== Tti1 TELO2-interacting protein 1 homolog, Rattus norvegicus ==

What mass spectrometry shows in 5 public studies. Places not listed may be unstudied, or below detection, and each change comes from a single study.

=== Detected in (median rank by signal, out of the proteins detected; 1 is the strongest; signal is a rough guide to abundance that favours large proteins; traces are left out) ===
  INS-1 cells: no. 2600 of 5000 (1 study)
  cultured neuronal cells: no. 3200 of 6300 (1 study)
  heart primordium: no. 3800 of 7200 (1 study)
  primitive heart tube: no. 4000 of 7100 (1 study)
  INS-1E cells: no. 6600 of 10000 (1 study)

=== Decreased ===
  thapsigargin 200 nM (24 h) vs untreated — rat INS-1E insulinoma cells — 1.3× (n=2)